Title: HVO_B0248 (probable oxidoreductase (short-chain dehydrogenase family)) in Haloferax volcanii

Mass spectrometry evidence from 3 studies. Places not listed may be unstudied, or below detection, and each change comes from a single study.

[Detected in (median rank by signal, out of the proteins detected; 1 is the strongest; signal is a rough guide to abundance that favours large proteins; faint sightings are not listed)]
- cultured cells [no. 230 of 2100 (2 studies, 110 to 340)]

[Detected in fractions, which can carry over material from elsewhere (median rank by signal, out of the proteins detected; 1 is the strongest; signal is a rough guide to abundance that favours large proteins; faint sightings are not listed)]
- cultured cells, soluble fraction [no. 450 of 2200 (1 study)]
- cultured cells, membranes [no. 660 of 2200 (1 study)]